Title: Human SK-MEL-28 melanoma cells after 72 h of imidazo–pyrazole compound 3e versus DMSO

SK-MEL-28 melanoma cells were treated for 72 h with 3.08 µM of compound 3e, a synthetic imidazo–pyrazole that inhibits growth of these cells at roughly this concentration, or with the DMSO solvent alone. Whole-cell protein was compared by label-free mass spectrometry. Imidazo–pyrazoles are fused heterocycles explored as antiproliferative and antioxidant agents, and the precise molecular target of 3e is not established.

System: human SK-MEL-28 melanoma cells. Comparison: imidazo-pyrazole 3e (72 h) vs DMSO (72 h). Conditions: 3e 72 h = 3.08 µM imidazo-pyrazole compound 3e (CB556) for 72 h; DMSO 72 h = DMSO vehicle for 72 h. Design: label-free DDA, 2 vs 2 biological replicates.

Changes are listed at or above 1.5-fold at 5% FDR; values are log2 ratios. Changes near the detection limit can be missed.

Of 3078 proteins compared, 10 were higher and 1 lower in “3e 72 h” than in “DMSO 72 h”.

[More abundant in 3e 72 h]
Gene,Accession,Protein,Log2 ratio,Replicates agreeing
PLIN2,Q99541,Perilipin-2,+3.7,2/2
ALDH6A1,Q02252,"Methylmalonate-semialdehyde/malonate-semialdehyde dehydrogenase [acylating], mitochondrial",+2.8,2/2
ASH2L,Q9UBL3,Set1/Ash2 histone methyltransferase complex subunit ASH2,+2.2,2/2
RNF40,O75150,E3 ubiquitin-protein ligase BRE1B,+1.6,2/2
BLTP2,Q14667,Bridge-like lipid transfer protein family member 2,+1.4,2/2
SQSTM1,Q13501,Sequestosome-1,+1.4,2/2
HMOX1,P09601,Heme oxygenase 1,+1.4,2/2
SEC62,Q99442,Translocation protein SEC62,+1.1,2/2
TBL3,Q12788,Transducin beta-like protein 3,+1.0,2/2
HSPA1B,P0DMV9,Heat shock 70 kDa protein 1B,+0.8,2/2

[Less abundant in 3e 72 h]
Symbol,Accession,Protein,Log2 ratio,Replicates agreeing
RPLP1,P05386,Large ribosomal subunit protein P1,-1.9,2/2

Among the proteins that rise with 3e are heme oxygenase 1, sequestosome-1 and heat shock protein HSPA1B, all typical of an oxidative or proteotoxic stress response. The lipid-droplet coat protein perilipin-2 shows the largest increase. Two biological cultures per condition were used, so smaller shifts may be missed.